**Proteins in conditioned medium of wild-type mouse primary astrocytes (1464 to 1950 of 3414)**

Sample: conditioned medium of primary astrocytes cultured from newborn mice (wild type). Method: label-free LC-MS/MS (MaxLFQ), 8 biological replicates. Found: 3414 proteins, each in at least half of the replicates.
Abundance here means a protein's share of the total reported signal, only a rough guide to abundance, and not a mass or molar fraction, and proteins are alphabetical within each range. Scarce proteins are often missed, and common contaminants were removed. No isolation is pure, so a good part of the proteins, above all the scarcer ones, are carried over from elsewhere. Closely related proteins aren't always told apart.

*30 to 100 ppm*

| Symbol | Description |
| --- | --- |
| Aacs | Acetoacetyl-CoA synthetase |
| Aak1 | AP2-associated protein kinase 1 |
| Abhd4 | (Lyso)-N-acylphosphatidylethanolamine lipase |
| Abi1 | Abl interactor 1 |
| Abracl | Costars family protein ABRACL |
| Acat1 | Acetyl-CoA acetyltransferase, mitochondrial |
| Acot7 | Cytosolic acyl coenzyme A thioester hydrolase |
| Acp6 | Lysophosphatidic acid phosphatase type 6 |
| Acss2 | Acetyl-coenzyme A synthetase, cytoplasmic |
| Actbl2 | Beta-actin-like protein 2 |
| Acy1 | Aminoacylase-1 |
| Adam17 | Disintegrin and metalloproteinase domain-containing protein 17 |
| Adamts1 | A disintegrin and metalloproteinase with thrombospondin motifs 1 |
| Adamts8 | A disintegrin and metalloproteinase with thrombospondin motifs 8 |
| Ankrd44 | Serine/threonine-protein phosphatase 6 regulatory ankyrin repeat subunit B |
| Anxa4 | Annexin A4 |
| Arhgef10l | Rho guanine nucleotide exchange factor 10-like protein |
| Arhgef7 | Rho guanine nucleotide exchange factor 7 |
| Arpc5l | Actin-related protein 2/3 complex subunit 5-like protein |
| Atg3 | Ubiquitin-like-conjugating enzyme ATG3 |
| Atp1a2 | Sodium/potassium-transporting ATPase subunit alpha-2 |
| Atp1b2 | Sodium/potassium-transporting ATPase subunit beta-2 |
| Atp2b4 | Plasma membrane calcium-transporting ATPase 4 |
| Atp6v1c1 | V-type proton ATPase subunit C 1 |
| Babam1 | BRISC and BRCA1-A complex member 1 |
| Bpgm | Bisphosphoglycerate mutase |
| Braf/Araf | Serine/threonine-protein kinase B-raf |
| Brk1 | Protein BRICK1 |
| Cadm1 | Cell adhesion molecule 1 |
| Canx | Calnexin |
| Carhsp1 | Calcium-regulated heat stable protein 1 |
| Cbx5 | Chromobox protein homolog 5 |
| Ccdc187 | Coiled-coil domain-containing protein 187 |
| Ccdc6 | Coiled-coil domain-containing protein 6 |
| Cd2ap | CD2-associated protein |
| Cd9 | CD9 antigen |
| Cdc42ep4 | Cdc42 effector protein 4 |
| Cdk4 | Cyclin-dependent kinase 4 |
| Celsr2 | Cadherin EGF LAG seven-pass G-type receptor 2 |
| Chst14 | Carbohydrate sulfotransferase 14 |
| Ciapin1 | Anamorsin |
| Clint1 | Clathrin interactor 1 |
| Clip1 | CAP-Gly domain-containing linker protein 1 |
| Clip2 | CAP-Gly domain-containing linker protein 2 |
| Cluh | Clustered mitochondria protein homolog |
| Comt | Catechol O-methyltransferase |
| Csad | Cysteine sulfinic acid decarboxylase |
| Ctsf | Cathepsin F |
| Ctso | Cathepsin O |
| Cul4b | Cullin-4B |
| Czib | CXXC motif containing zinc binding protein |
| Ddx42 | ATP-dependent RNA helicase DDX42 |
| Dnajc8 | DnaJ homolog subfamily C member 8 |
| Dst | Dystonin |
| Edf1 | Endothelial differentiation-related factor 1 |
| Eif2b2 | Translation initiation factor eIF2B subunit beta |
| Erap1 | Endoplasmic reticulum aminopeptidase 1 |
| Ewsr1 | RNA-binding protein EWS |
| F3 | Tissue factor |
| Fgfr1 | Fibroblast growth factor receptor 1 |
| Fhl3 | Four and a half LIM domains protein 3 |
| Fjx1 | Four-jointed box protein 1 |
| Fnbp1 | Formin-binding protein 1 |
| Fst | Follistatin |
| Galns | N-acetylgalactosamine-6-sulfatase |
| Gba1 | Lysosomal acid glucosylceramidase |
| Gfus | GDP-L-fucose synthase |
| Glipr2 | Golgi-associated plant pathogenesis-related protein 1 |
| Gnas | Guanine nucleotide-binding protein G(s) subunit alpha isoforms short |
| Gnptg | N-acetylglucosamine-1-phosphotransferase subunit gamma |
| Gpnmb | Transmembrane glycoprotein NMB |
| Grpel1 | GrpE protein homolog 1, mitochondrial |
| Gsk3b | Glycogen synthase kinase-3 beta |
| H1-5 | Histone H1.5 |
| Hdhd2 | Haloacid dehalogenase-like hydrolase domain-containing protein 2 |
| Hk2 | Hexokinase-2 |
| Hmbs | Porphobilinogen deaminase |
| Hnrnpll | Heterogeneous nuclear ribonucleoprotein L-like |
| Hsd17b10 | 3-hydroxyacyl-CoA dehydrogenase type-2 |
| Htra2 | Serine protease HTRA2, mitochondrial |
| Igfbp6 | Insulin-like growth factor-binding protein 6 |
| Igfbpl1 | Insulin-like growth factor-binding protein-like 1 |
| Igsf8 | Immunoglobulin superfamily member 8 |
| Isoc1 | Isochorismatase domain-containing protein 1 |
| Ist1 | IST1 homolog |
| Itga5 | Integrin alpha-5 |
| Ivd | Isovaleryl-CoA dehydrogenase, mitochondrial |
| Khdrbs1 | KH domain-containing, RNA-binding, signal transduction-associated protein 1 |
| Kiaa0319l | Dyslexia-associated protein KIAA0319-like protein |
| Kifbp | KIF-binding protein |
| Lancl1 | Glutathione S-transferase LANCL1 |
| Lcat | Phosphatidylcholine-sterol acyltransferase |
| Lgalsl | Galectin-related protein |
| Lman2 | Vesicular integral-membrane protein VIP36 |
| Lmod1 | Leiomodin-1 |
| Lrpap1 | Alpha-2-macroglobulin receptor-associated protein |
| Lsm2 | U6 snRNA-associated Sm-like protein LSm2 |
| Mars1 | Methionine--tRNA ligase, cytoplasmic |
| Masp1 | Mannan-binding lectin serine protease 1 |
| Mcm3 | DNA replication licensing factor MCM3 |
| Mcm6 | DNA replication licensing factor MCM6 |
| Mcrip1 | Mapk-regulated corepressor-interacting protein 1 |
| Mdp1 | Magnesium-dependent phosphatase 1 |
| Mgat2 | Alpha-1,6-mannosyl-glycoprotein 2-beta-N-acetylglucosaminyltransferase |
| Mob1a/Mob1b | MOB kinase activator 1A |
| Mov10 | Putative helicase MOV-10 |
| Mpi | Mannose-6-phosphate isomerase |
| Mrpl12 | Large ribosomal subunit protein bL12m |
| Msi2 | RNA-binding protein Musashi homolog 2 |
| Naa25 | N-alpha-acetyltransferase 25, NatB auxiliary subunit |
| Nebl | LIM zinc-binding domain-containing Nebulette |
| Neo1 | Neogenin |
| Nhlrc2 | NHL repeat-containing protein 2 |
| Npdc1 | Neural proliferation differentiation and control protein 1 |
| Nptx1 | Neuronal pentraxin-1 |
| Nqo2 | Ribosyldihydronicotinamide dehydrogenase [quinone] |
| Nrxn1 | Neurexin-1 |
| Opa1 | Dynamin-like GTPase OPA1, mitochondrial |
| Oxsr1 | Serine/threonine-protein kinase OSR1 |
| Pafah1b3 | Platelet-activating factor acetylhydrolase IB subunit alpha1 |
| Pak1 | Serine/threonine-protein kinase PAK 1 |
| Pbdc1 | Protein PBDC1 |
| Pgghg | Protein-glucosylgalactosylhydroxylysine glucosidase |
| Plcb3 | 1-phosphatidylinositol 4,5-bisphosphate phosphodiesterase beta-3 |
| Pld3 | 5'-3' exonuclease PLD3 |
| Podn | Podocan |
| Poglut2 | Protein O-glucosyltransferase 2 |
| Ppp2r5c | Serine/threonine-protein phosphatase 2A 56 kDa regulatory subunit gamma isoform |
| Prpsap2 | Phosphoribosyl pyrophosphate synthase-associated protein 2 |
| Psph | Phosphoserine phosphatase |
| Pxn | Paxillin |
| Pygl | Glycogen phosphorylase, liver form |
| Q6PIU9 | Uncharacterized protein FLJ45252 homolog |
| Qpct | Glutaminyl-peptide cyclotransferase |
| Rab1b | Ras-related protein Rab-1B |
| Rabggtb | Geranylgeranyl transferase type-2 subunit beta |
| Rad23a | UV excision repair protein RAD23 homolog A |
| Rbm8a | RNA-binding protein 8A |
| Reep5 | Receptor expression-enhancing protein 5 |
| Rpa1 | Replication protein A 70 kDa DNA-binding subunit |
| Rpa3 | Replication protein A 14 kDa subunit |
| Rpl10/Rpl10l | Large ribosomal subunit protein uL16 |
| Rps15 | Small ribosomal subunit protein uS19 |
| Rwdd1 | RWD domain-containing protein 1 |
| Ryr2 | Ryanodine receptor 2 |
| Scg5 | Neuroendocrine protein 7B2 |
| Sdha | Succinate dehydrogenase [ubiquinone] flavoprotein subunit, mitochondrial |
| Sema3b | Semaphorin-3B |
| Septin4 | Septin-4 |
| Shmt2 | Serine hydroxymethyltransferase, mitochondrial |
| Sirt2 | NAD-dependent protein deacetylase sirtuin-2 |
| Slc16a1 | Monocarboxylate transporter 1 |
| Slk | STE20-like serine/threonine-protein kinase |
| Snap29 | Synaptosomal-associated protein 29 |
| Snrpd1 | Small nuclear ribonucleoprotein Sm D1 |
| Snrpf | Small nuclear ribonucleoprotein F |
| Spock2 | Testican-2 |
| Srp68 | Signal recognition particle subunit SRP68 |
| Ssrp1 | FACT complex subunit SSRP1 |
| Stk24 | Serine/threonine-protein kinase 24 |
| Strn | Striatin |
| Suclg2 | Succinate--CoA ligase [GDP-forming] subunit beta, mitochondrial |
| Supt16h | FACT complex subunit SPT16 |
| Syap1 | Synapse-associated protein 1 |
| Tgfb1 | Transforming growth factor beta-1 proprotein |
| Timm13 | Mitochondrial import inner membrane translocase subunit Tim13 |
| Timm8a1 | Mitochondrial import inner membrane translocase subunit Tim8 A |
| Tmem165 | Putative divalent cation/proton antiporter TMEM165 |
| Tollip | Toll-interacting protein |
| Trmt112 | Multifunctional methyltransferase subunit TRM112-like protein |
| Tsc22d1 | TSC22 domain family protein 1 |
| Tspan6 | Tetraspanin-6 |
| Txn2 | Thioredoxin, mitochondrial |
| U2af2 | Splicing factor U2AF 65 kDa subunit |
| Uba6 | Ubiquitin-like modifier-activating enzyme 6 |
| Ube4b | Ubiquitin conjugation factor E4 B |
| Ubxn1 | UBX domain-containing protein 1 |
| Urod | Uroporphyrinogen decarboxylase |
| Uxs1 | UDP-glucuronic acid decarboxylase 1 |
| Vat1l | Synaptic vesicle membrane protein VAT-1 homolog-like |
| Vps28 | Vacuolar protein sorting-associated protein 28 homolog |
| Vwa1 | von Willebrand factor A domain-containing protein 1 |
| Wdr77 | Methylosome protein WDR77 |
| Znf207 | BUB3-interacting and GLEBS motif-containing protein ZNF207 |
| Zpr1 | Zinc finger protein ZPR1 |

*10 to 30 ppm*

| Gene | Name |
| --- | --- |
| Abhd14b | Putative protein-lysine deacylase ABHD14B |
| Abraxas2 | BRISC complex subunit Abraxas 2 |
| Acaa2 | 3-ketoacyl-CoA thiolase, mitochondrial |
| Acadsb | Short/branched chain specific acyl-CoA dehydrogenase, mitochondrial |
| Acyp2 | Acylphosphatase-2 |
| Ada | Adenosine deaminase |
| Adgrl3 | Adhesion G protein-coupled receptor L3 |
| Adi1 | Acireductone dioxygenase |
| Adprs | ADP-ribosylhydrolase ARH3 |
| Aimp1 | Aminoacyl tRNA synthase complex-interacting multifunctional protein 1 |
| Aip | AH receptor-interacting protein |
| Akr1e2 | 1,5-anhydro-D-fructose reductase |
| Alad | Delta-aminolevulinic acid dehydratase |
| Alyref/Alyref2 | THO complex subunit 4 |
| Ampd2 | AMP deaminase 2 |
| Ampd3 | AMP deaminase 3 |
| Angptl3 | Angiopoietin-related protein 3 |
| Apip | Methylthioribulose-1-phosphate dehydratase |
| Aprt | Adenine phosphoribosyltransferase |
| Arfgap1 | ADP-ribosylation factor GTPase-activating protein 1 |
| Arfgap2 | ADP-ribosylation factor GTPase-activating protein 2 |
| Arhgap18 | Rho GTPase-activating protein 18 |
| Arih1 | E3 ubiquitin-protein ligase ARIH1 |
| Arl2 | ADP-ribosylation factor-like protein 2 |
| Atp6v1d | V-type proton ATPase subunit D |
| Atxn2 | Ataxin-2 |
| Axl | Tyrosine-protein kinase receptor UFO |
| Babam2 | BRISC and BRCA1-A complex member 2 |
| Bag1 | BAG family molecular chaperone regulator 1 |
| Bclaf1 | Bcl-2-associated transcription factor 1 |
| Bmp6 | Bone morphogenetic protein 6 |
| Bola1 | BolA-like protein 1 |
| Bphl | Serine hydrolase BPHL |
| Btbd17 | BTB/POZ domain-containing protein 17 |
| Cachd1 | VWFA and cache domain-containing protein 1 |
| Cand2 | Cullin-associated NEDD8-dissociated protein 2 |
| Cask | Peripheral plasma membrane protein CASK |
| Cbfb | Core-binding factor subunit beta |
| Cbx1 | Chromobox protein homolog 1 |
| Ccar2 | Cell cycle and apoptosis regulator protein 2 |
| Ccdc124 | Coiled-coil domain-containing protein 124 |
| Ccdc93 | Coiled-coil domain-containing protein 93 |
| Ccn2 | CCN family member 2 |
| Cd68 | Macrosialin |
| Cdkn1b | Cyclin-dependent kinase inhibitor 1B |
| Celf2 | CUGBP Elav-like family member 2 |
| Cfdp1 | Craniofacial development protein 1 |
| Cgref1 | Cell growth regulator with EF hand domain protein 1 |
| Chchd2 | Coiled-coil-helix-coiled-coil-helix domain-containing protein 2 |
| Chd4 | Chromodomain-helicase-DNA-binding protein 4 |
| Chgb | Secretogranin-1 |
| Chmp1a | Charged multivesicular body protein 1a |
| Chmp2a | Charged multivesicular body protein 2a |
| Ckap5 | Cytoskeleton-associated protein 5 |
| Clasp1 | CLIP-associating protein 1 |
| Clns1a | Methylosome subunit pICln |
| Cnrip1 | CB1 cannabinoid receptor-interacting protein 1 |
| Cntf | Ciliary neurotrophic factor |
| Col16a1 | Collagen alpha-1(XVI) chain |
| Commd3 | COMM domain-containing protein 3 |
| Commd9 | COMM domain-containing protein 9 |
| Crot | Peroxisomal carnitine O-octanoyltransferase |
| Cryzl1 | Quinone oxidoreductase-like protein 1 |
| Ctbp2 | C-terminal-binding protein 2 |
| Cth | Cystathionine gamma-lyase |
| Ctla2a | Protein CTLA-2-alpha |
| Ctnnal1 | Alpha-catulin |
| Cul5 | Cullin-5 |
| Cuta | Protein CutA |
| Dap | Death-associated protein 1 |
| Ddi2 | Protein DDI1 homolog 2 |
| Ddx17 | Probable ATP-dependent RNA helicase DDX17 |
| Dennd10 | DENN domain-containing protein 10 |
| Dhx15 | ATP-dependent RNA helicase DHX15 |
| Dhx9 | ATP-dependent RNA helicase A |
| Dlgap4 | Disks large-associated protein 4 |
| Dnaaf5 | Dynein axonemal assembly factor 5 |
| Dock7 | Dedicator of cytokinesis protein 7 |
| Drg2 | Developmentally-regulated GTP-binding protein 2 |
| Echdc1 | Ethylmalonyl-CoA decarboxylase |
| Ecm2 | Extracellular matrix protein 2 |
| Eif2b4 | Translation initiation factor eIF2B subunit delta |
| Eif4g3 | Eukaryotic translation initiation factor 4 gamma 3 |
| Elmo2 | Engulfment and cell motility protein 2 |
| Elp1 | Elongator complex protein 1 |
| Eml1 | Echinoderm microtubule-associated protein-like 1 |
| Eml4 | Echinoderm microtubule-associated protein-like 4 |
| Enoph1 | Enolase-phosphatase E1 |
| Ephb2 | Ephrin type-B receptor 2 |
| Farp1 | FERM, ARHGEF and pleckstrin domain-containing protein 1 |
| Fbln1 | Fibulin-1 |
| Fgl2 | Fibroleukin |
| Fkbp2 | Peptidyl-prolyl cis-trans isomerase FKBP2 |
| Fnta | Protein farnesyltransferase/geranylgeranyltransferase type-1 subunit alpha |
| Fntb | Protein farnesyltransferase subunit beta |
| Frem1 | FRAS1-related extracellular matrix protein 1 |
| Galk2 | N-acetylgalactosamine kinase |
| Galnt10 | Polypeptide N-acetylgalactosaminyltransferase 10 |
| Gap43 | Neuromodulin |
| Get4 | Golgi to ER traffic protein 4 homolog |
| Gmppa | Mannose-1-phosphate guanylyltransferase regulatory subunit alpha |
| Gnl1 | Guanine nucleotide-binding protein-like 1 |
| Gnpda2 | Glucosamine-6-phosphate deaminase 2 |
| Gphn | Gephyrin |
| Gpx3 | Glutathione peroxidase 3 |
| Gstz1 | Maleylacetoacetate isomerase |
| Guk1 | Guanylate kinase |
| Hbegf | Proheparin-binding EGF-like growth factor |
| Hcls1 | Hematopoietic lineage cell-specific protein |
| Hdgfl3 | Hepatoma-derived growth factor-related protein 3 |
| Hepacam | Hepatic and glial cell adhesion molecule |
| Herc4 | Probable E3 ubiquitin-protein ligase HERC4 |
| Hibch | 3-hydroxyisobutyryl-CoA hydrolase, mitochondrial |
| Hikeshi | Protein Hikeshi |
| Hmga1 | High mobility group protein HMG-I/HMG-Y |
| Hmgb3 | High mobility group protein B3 |
| Hnrnpm | Heterogeneous nuclear ribonucleoprotein M |
| Hnrnpul1 | Heterogeneous nuclear ribonucleoprotein U-like protein 1 |
| Homer3 | Homer protein homolog 3 |
| Iars1 | Isoleucine--tRNA ligase, cytoplasmic |
| Icam1 | Intercellular adhesion molecule 1 |
| Ifi30 | Gamma-interferon-inducible lysosomal thiol reductase |
| Igbp1 | Immunoglobulin-binding protein 1 |
| Igf2bp2 | Insulin-like growth factor 2 mRNA-binding protein 2 |
| Igf2r | Cation-independent mannose-6-phosphate receptor |
| Il1rap | Interleukin-1 receptor accessory protein |
| Ilk | Scaffold protein ILK |
| Inf2 | Inverted formin-2 |
| Ipo4 | Importin-4 |
| Iqgap2 | Ras GTPase-activating-like protein IQGAP2 |
| Irgq | Immunity-related GTPase family Q protein |
| Isyna1 | Inositol-3-phosphate synthase 1 |
| Itga1 | Integrin alpha-1 |
| Itga7 | Integrin alpha-7 |
| Klc4 | Kinesin light chain 4 |
| Kpna6 | Importin subunit alpha-7 |
| L3hypdh | Trans-L-3-hydroxyproline dehydratase |
| Lactb2 | Endoribonuclease LACTB2 |
| Lbh | Protein LBH |
| Lims1 | LIM and senescent cell antigen-like-containing domain protein 1 |
| Lipa | Lysosomal acid lipase/cholesteryl ester hydrolase |
| Llgl1 | Lethal(2) giant larvae protein homolog 1 |
| Lmcd1 | LIM and cysteine-rich domains protein 1 |
| Lrrc40 | Leucine-rich repeat-containing protein 40 |
| Lrrfip2 | Leucine-rich repeat flightless-interacting protein 2 |
| Lsm12 | Protein LSM12 |
| Ltbp4 | Latent-transforming growth factor beta-binding protein 4 |
| Mad2l1 | Mitotic spindle assembly checkpoint protein MAD2A |
| Man2a1 | Alpha-mannosidase 2 |
| Mapk14 | Mitogen-activated protein kinase 14 |
| Mapre2 | Microtubule-associated protein RP/EB family member 2 |
| Mbtps1 | Membrane-bound transcription factor site-1 protease |
| Mcm4 | DNA replication licensing factor MCM4 |
| Mcm5 | DNA replication licensing factor MCM5 |
| Minpp1 | Multiple inositol polyphosphate phosphatase 1 |
| Msh6 | DNA mismatch repair protein Msh6 |
| Mtmr9 | Myotubularin-related protein 9 |
| Mttp | Microsomal triglyceride transfer protein large subunit |
| Mycbp2 | E3 ubiquitin-protein ligase MYCBP2 |
| Mylk | Myosin light chain kinase, smooth muscle |
| Myo1c | Unconventional myosin-Ic |
| Myo1e | Unconventional myosin-Ie |
| Naa50 | N-alpha-acetyltransferase 50 |
| Nagk | N-acetyl-D-glucosamine kinase |
| Napg | Gamma-soluble NSF attachment protein |
| Naxd | ATP-dependent (S)-NAD(P)H-hydrate dehydratase |
| Ncapd2 | Condensin complex subunit 1 |
| Nck1 | SH2/SH3 adapter protein Nck1 |
| Ncs1 | Neuronal calcium sensor 1 |
| Necap2 | Adaptin ear-binding coat-associated protein 2 |
| Ngly1 | Peptide-N(4)-(N-acetyl-beta-glucosaminyl)asparagine amidase |
| Nif3l1 | NIF3-like protein 1 |
| Nisch | Nischarin |
| Nit1 | Deaminated glutathione amidase |
| Npepl1 | Probable aminopeptidase NPEPL1 |
| Npvf | Pro-FMRFamide-related neuropeptide VF |
| Npy | Pro-neuropeptide Y |
| Nras | GTPase NRas |
| Nrbp1 | Nuclear receptor-binding protein |
| Nudcd1 | NudC domain-containing protein 1 |
| Numa1 | Nuclear mitotic apparatus protein 1 |
| Ogfr | Opioid growth factor receptor |
| Oplah | 5-oxoprolinase |
| Osbpl1a | Oxysterol-binding protein-related protein 1 |
| Osbpl3 | Oxysterol-binding protein-related protein 3 |
| Otud6b | Deubiquitinase OTUD6B |
| Pamr1 | Inactive serine protease PAMR1 |
| Pbk | Lymphokine-activated killer T-cell-originated protein kinase |
| Pde1a | Dual specificity calcium/calmodulin-dependent 3',5'-cyclic nucleotide phosphodiesterase 1A |
| Pggt1b | Geranylgeranyl transferase type-1 subunit beta |
| Pgpep1 | Pyroglutamyl-peptidase 1 |
| Pgrmc1 | Membrane-associated progesterone receptor component 1 |
| Pin1 | Peptidyl-prolyl cis-trans isomerase NIMA-interacting 1 |
| Pip4k2c | Phosphatidylinositol 5-phosphate 4-kinase type-2 gamma |
| Pir | Pirin |
| Plcg1 | 1-phosphatidylinositol 4,5-bisphosphate phosphodiesterase gamma-1 |
| Ppil1 | Peptidyl-prolyl cis-trans isomerase-like 1 |
| Ppp1cc | Serine/threonine-protein phosphatase PP1-gamma catalytic subunit |
| Ppp1r18 | Phostensin |
| Ppp4r1 | Serine/threonine-protein phosphatase 4 regulatory subunit 1 |
| Ppp6c | Serine/threonine-protein phosphatase 6 catalytic subunit |
| Ppp6r1 | Serine/threonine-protein phosphatase 6 regulatory subunit 1 |
| Ppp6r3 | Serine/threonine-protein phosphatase 6 regulatory subunit 3 |
| Prkag1 | 5'-AMP-activated protein kinase subunit gamma-1 |
| Prkar2a | cAMP-dependent protein kinase type II-alpha regulatory subunit |
| Prune1 | Exopolyphosphatase PRUNE1 |
| Psmf1 | Proteasome inhibitor PI31 subunit |
| Pts | 6-pyruvoyl tetrahydrobiopterin synthase |
| Pycr3 | Pyrroline-5-carboxylate reductase 3 |
| Rab10 | Ras-related protein Rab-10 |
| Rab21 | Ras-related protein Rab-21 |
| Rab5a | Ras-related protein Rab-5A |
| Rarres2 | Retinoic acid receptor responder protein 2 |
| Rcc2 | Protein RCC2 |
| Renbp | N-acylglucosamine 2-epimerase |
| Ric8a | Chaperone Ric-8A |
| Rnase4 | Ribonuclease 4 |
| RO60 | RNA-binding protein Ro60 |
| Rpl21 | Large ribosomal subunit protein eL21 |
| Rps24 | Small ribosomal subunit protein eS24 |
| Rps6ka3 | Ribosomal protein S6 kinase alpha-3 |
| Rragc | Ras-related GTP-binding protein C |
| Rufy3 | Protein RUFY3 |
| S100a4 | Protein S100-A4 |
| Sart3 | Spliceosome associated factor 3, U4/U6 recycling protein |
| Sema3c | Semaphorin-3C |
| Sema7a | Semaphorin-7A |
| Serpini1 | Neuroserpin |
| Setd7 | Histone-lysine N-methyltransferase SETD7 |
| Sf3a3 | Splicing factor 3A subunit 3 |
| Sfrp1 | Secreted frizzled-related protein 1 |
| Sh3pxd2b | SH3 and PX domain-containing protein 2B |
| Skic8 | Superkiller complex protein 8 |
| Slc1a3 | Excitatory amino acid transporter 1 |
| Smap1 | Stromal membrane-associated protein 1 |
| Smarcc2 | SWI/SNF complex subunit SMARCC2 |
| Smc4 | Structural maintenance of chromosomes protein 4 |
| Snap47 | Synaptosomal-associated protein 47 |
| Snrnp200 | U5 small nuclear ribonucleoprotein 200 kDa helicase |
| Snrpa | U1 small nuclear ribonucleoprotein A |
| Snrpb2 | U2 small nuclear ribonucleoprotein B'' |
| Snx18 | Sorting nexin-18 |
| Snx9 | Sorting nexin-9 |
| Sort1 | Sortilin |
| Spon2 | Spondin-2 |
| Srgap2 | SLIT-ROBO Rho GTPase-activating protein 2 |
| Srsf6 | Serine/arginine-rich splicing factor 6 |
| St6gal1 | Beta-galactoside alpha-2,6-sialyltransferase 1 |
| Stam | Signal transducing adapter molecule 1 |
| Stat1 | Signal transducer and activator of transcription 1 |
| Stk3 | Serine/threonine-protein kinase 3 |
| Strn4 | Striatin-4 |
| Stx7 | Syntaxin-7 |
| Stxbp1 | Syntaxin-binding protein 1 |
| Sucla2 | Succinate--CoA ligase [ADP-forming] subunit beta, mitochondrial |
| Sumo1 | Small ubiquitin-related modifier 1 |
| Suox | Sulfite oxidase, mitochondrial |
| Svep1 | Sushi, von Willebrand factor type A, EGF and pentraxin domain-containing protein 1 |
| Svil | Supervillin |
| Szrd1 | SUZ RNA-binding domain-containing |
| Tagln3 | Transgelin-3 |
| Tbc1d15 | TBC1 domain family member 15 |
| Tbc1d9b | TBC1 domain family member 9B |
| Tbcel | Tubulin-specific chaperone cofactor E-like protein |
| Tcof1 | Treacle protein |
| Tfrc | Transferrin receptor protein 1 |
| Tgfb1i1 | Transforming growth factor beta-1-induced transcript 1 protein |
| Thtpa | Thiamine-triphosphatase |
| Timp3 | Metalloproteinase inhibitor 3 |
| Tns3 | Tensin-3 |
| Tom1 | Target of Myb1 membrane trafficking protein |
| Top2b | DNA topoisomerase 2-beta |
| Tpbg | Trophoblast glycoprotein |
| Tra2b | Transformer-2 protein homolog beta |
| Trappc3 | Trafficking protein particle complex subunit 3 |
| Trim2 | Tripartite motif-containing protein 2 |
| Trnt1 | CCA tRNA nucleotidyltransferase 1, mitochondrial |
| Ttn | Titin |
| Tubb3 | Tubulin beta-3 chain |
| Ube2h | Ubiquitin-conjugating enzyme E2 H |
| Ube2o | (E3-independent) E2 ubiquitin-conjugating enzyme UBE2O |
| Ube2z | Ubiquitin-conjugating enzyme E2 Z |
| Ubfd1 | Ubiquitin domain-containing protein UBFD1 |
| Ubl4a | Ubiquitin-like protein 4A |
| Ublcp1 | Ubiquitin-like domain-containing CTD phosphatase 1 |
| Ubqln4 | Ubiquilin-4 |
| Ufd1 | Ubiquitin recognition factor in ER-associated degradation protein 1 |
| Usp7 | Ubiquitin carboxyl-terminal hydrolase 7 |
| Vamp3 | Vesicle-associated membrane protein 3 |
| Vapb | Vesicle-associated membrane protein-associated protein B |
| Vdac1 | Non-selective voltage-gated ion channel VDAC1 |
| Vps13b | Intermembrane lipid transfer protein VPS13B |
| Vps16 | Vacuolar protein sorting-associated protein 16 homolog |
| Vps45 | Vacuolar protein sorting-associated protein 45 |
| Vps4b | Vacuolar protein sorting-associated protein 4B |
| Wasf2 | Actin-binding protein WASF2 |
| Washc4 | WASH complex subunit 4 |
| Washc5 | WASH complex subunit 5 |
| Wdr11 | WD repeat-containing protein 11 |
| Xpo7 | Exportin-7 |
| Yap1 | Transcriptional coactivator YAP1 |
| Yipf3 | Protein YIPF3 |